Title: TGGT1_251500 (Eukaryotic translation initiation factor 3 subunit H) in Toxoplasma gondii

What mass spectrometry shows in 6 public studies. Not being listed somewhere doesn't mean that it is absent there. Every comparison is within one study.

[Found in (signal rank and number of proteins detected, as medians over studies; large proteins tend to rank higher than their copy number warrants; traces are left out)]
• tachyzoites — no. 260 of 4400 (3 studies, 240 to 320)
• cultured cells — no. 240 of 2600 (1 study)

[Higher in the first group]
• Toxoplasma gondii infection vs uninfected [cultured human cells]: quantified only in infected (n=6)

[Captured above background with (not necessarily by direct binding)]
• SDHB-HA pull-down vs QCR2-HA pull-down [anti-HA immunoprecipitations from Toxoplasma gondii tachyzoites]: 2.3-fold (n=4)